**Chemicals on plastic surfaces in office, research and teaching buildings**

Cotton swabs were wiped over plastic surfaces in office, research and teaching buildings. The collected material was extracted with aqueous ethanol and analyzed by reversed-phase LC-MS/MS in positive mode. Many of these surfaces are touched by many people each day.

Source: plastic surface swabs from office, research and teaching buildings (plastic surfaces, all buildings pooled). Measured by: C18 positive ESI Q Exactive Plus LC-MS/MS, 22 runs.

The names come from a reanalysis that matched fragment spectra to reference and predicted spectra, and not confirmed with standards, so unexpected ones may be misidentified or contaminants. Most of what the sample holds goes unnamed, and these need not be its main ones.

| compound | runs identified in |
| --- | --- |
| Azelaic acid | 6/22 |
| Urocanic acid | 4/22 |
| Dexpanthenol | 3/22 |
| Phenylalanine | 3/22 |
| Sebacic acid | 2/22 |

Urocanic acid and azelaic acid are typical skin-surface compounds, and dexpanthenol is a common ingredient of lotions and hand creams, consistent with repeated hand contact.